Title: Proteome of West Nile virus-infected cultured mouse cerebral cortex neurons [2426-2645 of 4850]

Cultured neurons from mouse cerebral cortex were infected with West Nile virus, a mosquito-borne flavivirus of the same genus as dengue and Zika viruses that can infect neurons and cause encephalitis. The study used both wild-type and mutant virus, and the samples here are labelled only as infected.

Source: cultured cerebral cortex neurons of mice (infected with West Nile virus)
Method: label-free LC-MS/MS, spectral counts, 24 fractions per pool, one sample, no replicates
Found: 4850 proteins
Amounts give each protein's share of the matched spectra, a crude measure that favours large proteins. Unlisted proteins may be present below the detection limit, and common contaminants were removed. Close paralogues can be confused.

Fbxo21 — 87 ppm
Mesd — 87 ppm
Ecsit — 87 ppm
Agfg1 — 87 ppm
Nudcd1 — 87 ppm
Rdh11 — 87 ppm
Avl9 — 87 ppm
Vti1b — 87 ppm
Flot2 — 87 ppm
Crtc1 — 87 ppm
Smap1 — 87 ppm
Dner — 87 ppm
Prkar1b — 87 ppm
Tbl3 — 87 ppm
Rnf14 — 87 ppm
Cfdp1 — 87 ppm
Pitpnm1 — 87 ppm
Dhrs13 — 87 ppm
Lin7c — 87 ppm
Hibch — 87 ppm
Ythdf1 — 87 ppm
Zfpl1 — 87 ppm
Tle1/Tle4 — 87 ppm
Rundc3a — 87 ppm
Zc3h18 — 87 ppm
Nol8 — 87 ppm
Atl2 — 87 ppm
Scrib — 87 ppm
Stk4 — 87 ppm
Gfus — 87 ppm
Isoc1 — 82 ppm
Nit2 — 82 ppm
Afg3l1 — 82 ppm
Cd2bp2 — 82 ppm
Tbl1xr1 — 82 ppm
Tcp11l1 — 82 ppm
Dnaaf9 — 82 ppm
Cpt2 — 82 ppm
Rps27 — 82 ppm
Ntm — 82 ppm
Ly6h — 82 ppm
Spag7 — 82 ppm
Smndc1 — 82 ppm
Sbds — 82 ppm
Pitpnb — 82 ppm
Ncald — 82 ppm
Cog2 — 82 ppm
Cog4 — 82 ppm
Mrps9 — 82 ppm
Atcay — 82 ppm
Trappc10 — 82 ppm
Nt5c3b — 82 ppm
Syap1 — 82 ppm
Snx4 — 82 ppm
Cdk9 — 82 ppm
Hspa1a/Hspa1b — 82 ppm
Lamp1 — 82 ppm
Ciao1 — 82 ppm
Sdf4 — 82 ppm
Pnpt1 — 82 ppm
Ssr4 — 82 ppm
Stn1 — 82 ppm
Rnps1 — 82 ppm
Mtx1 — 82 ppm
Btbd8 — 82 ppm
Thra — 82 ppm
Rbm27 — 82 ppm
Panx1 — 82 ppm
Map9 — 82 ppm
Anks1a — 82 ppm
Ints7 — 82 ppm
Dync2h1 — 82 ppm
Arglu1 — 82 ppm
Rrp9 — 82 ppm
Nelfe — 82 ppm
Agap2 — 82 ppm
Ndufb7 — 82 ppm
Nfix — 82 ppm
Stk38 — 82 ppm
Fads1 — 82 ppm
Arl1 — 82 ppm
Katnal1 — 82 ppm
Vps35l — 82 ppm
Lztfl1 — 82 ppm
Dmap1 — 82 ppm
Hagh — 82 ppm
Creld1 — 82 ppm
Kif11 — 82 ppm
Arl2 — 82 ppm
Nit1 — 82 ppm
Pgrmc2 — 82 ppm
Pelp1 — 82 ppm
Cog5 — 82 ppm
Sf3b4 — 82 ppm
Gga3 — 82 ppm
Fis1 — 82 ppm
Ncam2 — 82 ppm
Efhd2 — 82 ppm
Ndufs5 — 82 ppm
Mcat — 78 ppm
Uros — 78 ppm
Gpcpd1 — 78 ppm
Hmgcr — 78 ppm
Armc8 — 78 ppm
Rfc4 — 78 ppm
Slc8a1 — 78 ppm
Apc2 — 78 ppm
Mrpl13 — 78 ppm
Ubr2 — 78 ppm
Atp5f1e — 78 ppm
Ndufa2 — 78 ppm
Pdcd5 — 78 ppm
Ccdc93 — 78 ppm
Galk1 — 78 ppm
Rab3gap2 — 78 ppm
Edf1 — 78 ppm
Cnot10 — 78 ppm
Ipo11 — 78 ppm
Plcl1 — 78 ppm
Atp6v1f — 78 ppm
Tcf4 — 78 ppm
Eif2b2 — 78 ppm
Rmdn3 — 78 ppm
Cpeb2 — 78 ppm
Abl1 — 78 ppm
Safb2 — 78 ppm
Mtmr2 — 78 ppm
Mettl3 — 78 ppm
Zmat2 — 78 ppm
Sphkap — 78 ppm
Meis1/Meis2 — 78 ppm
Kpna2 — 78 ppm
Stim2 — 78 ppm
Stx6 — 78 ppm
Rai14 — 78 ppm
Ddx20 — 78 ppm
Cdc42ep4 — 78 ppm
Snx16 — 78 ppm
Mtch1 — 78 ppm
Znf609 — 78 ppm
Msto1 — 78 ppm
Cdc40 — 78 ppm
Tubgcp3 — 78 ppm
Snx30 — 78 ppm
Ptpn12 — 78 ppm
Ccdc124 — 78 ppm
Ralgapa1 — 78 ppm
Acads — 78 ppm
Cog3 — 78 ppm
Baiap2 — 78 ppm
Sh2b1 — 78 ppm
Pdcd4 — 78 ppm
Sfswap — 78 ppm
Polr2e — 78 ppm
Larp4 — 78 ppm
Slc1a4 — 78 ppm
Ergic3 — 78 ppm
Ahsa2 — 78 ppm
Lrrc58 — 78 ppm
Pitpnc1 — 78 ppm
Rpl36a — 78 ppm
Apba2 — 78 ppm
Cep170b — 78 ppm
Rb1cc1 — 78 ppm
Pacs2 — 78 ppm
Osbpl1a — 78 ppm
Nsd1 — 78 ppm
Exosc8 — 78 ppm
Gsdme — 78 ppm
Nol9 — 78 ppm
Dpp9 — 78 ppm
Edil3 — 78 ppm
Ddx41 — 78 ppm
Trmt112 — 78 ppm
Mlf2 — 78 ppm
Gatad2a — 78 ppm
Dap3 — 78 ppm
Sorl1 — 78 ppm
Taok2 — 78 ppm
Arhgap23 — 78 ppm
Vps4a — 78 ppm
Lgmn — 74 ppm
Ndc1 — 74 ppm
Zfp37 — 74 ppm
Pdcl3 — 74 ppm
Pdp1 — 74 ppm
Slc12a5 — 74 ppm
Ppp1r10 — 74 ppm
Wipi2 — 74 ppm
Dpf2 — 74 ppm
Kat7 — 74 ppm
Rpa2 — 74 ppm
Mrpl19 — 74 ppm
Wbp2 — 74 ppm
Psmg1 — 74 ppm
Lamtor2 — 74 ppm
Mtmr7 — 74 ppm
Negr1 — 74 ppm
Arhgap33 — 74 ppm
Mrps34 — 74 ppm
Cdk13 — 74 ppm
Itpk1 — 74 ppm
Bacc1 — 74 ppm
Psmf1 — 74 ppm
Ckmt1 — 74 ppm
Vangl2 — 74 ppm
Fbxl16 — 74 ppm
Senp3 — 74 ppm
Gnaz — 74 ppm
Maea — 74 ppm
Nudt2 — 74 ppm
Tmf1 — 74 ppm
Usp3 — 74 ppm
Eif4enif1 — 74 ppm
Anapc7 — 74 ppm
Asap1 — 74 ppm
Spire1 — 74 ppm
Dlgap1 — 74 ppm
Dbr1 — 74 ppm
Rbbp9 — 74 ppm